**At5g66910, Probable disease resistance protein At5g66910, Arabidopsis thaliana**

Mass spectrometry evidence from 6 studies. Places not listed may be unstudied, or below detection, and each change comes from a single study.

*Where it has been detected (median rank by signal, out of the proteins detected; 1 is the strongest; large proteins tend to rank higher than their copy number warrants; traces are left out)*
root [#3200 of 6200 (2 studies, 1400 to 4900)]

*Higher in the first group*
Arabidopsis thaliana plants | nitrogen starvation vs control with nitrogen, in atg5 knockout | 5.3x (n=4)
Arabidopsis thaliana plants | nitrogen starvation vs control with nitrogen, in atg7 knockout | 2.4x (n=4)
Arabidopsis thaliana plants | nitrogen starvation vs control with nitrogen, in atg8 nine-gene mutant | 3.5x (n=4)

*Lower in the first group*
leaves of 28-day-old Arabidopsis thaliana plants | pNHP2 line vs wild type | 1.7x (n=3)

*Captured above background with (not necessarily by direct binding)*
anti-GFP pull-downs from nuclei-enriched leaf fractions of Arabidopsis thaliana plants infiltrated with Pseudomonas syringae pv. tomato DC3000 avrRps4 | EDS1-YFP pull-down vs TRB1-GFP pull-down | quantified only in EDS1-YFP bait (n=4)
streptavidin pull-downs from roots of Arabidopsis thaliana seedlings fed biotin | CASP1-TurboID vs plasma membrane TurboID (SYP122) | 6.2x (n=3)